CRELD1 Protein disulfide isomerase CRELD1, Bos taurus [Q5EA46]

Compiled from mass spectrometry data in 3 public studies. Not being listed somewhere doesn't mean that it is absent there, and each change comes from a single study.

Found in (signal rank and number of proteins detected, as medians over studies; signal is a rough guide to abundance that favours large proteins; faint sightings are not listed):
cumulus cells  #750 of 2100 (1 study)
testis  #2000 of 4400 (1 study)
granulosa cells  #2100 of 4100 (1 study)